# LDBPK_271970 (Ribonucleoside-diphosphate reductase small chain, putative) in Leishmania donovani

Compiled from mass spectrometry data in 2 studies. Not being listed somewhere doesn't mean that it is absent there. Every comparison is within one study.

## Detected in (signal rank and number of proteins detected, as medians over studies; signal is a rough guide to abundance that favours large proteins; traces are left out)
  axenic amastigotes	no. 1300 of 2500 (1 study)
  cultured cells	no. 2100 of 5800 (2 studies, 720 to 3500)

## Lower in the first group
  48 h putrescine starvation vs putrescine-supplemented 0 h [Leishmania donovani ornithine decarboxylase deletion (del-odc) promastigotes]: 1.3× (n=3)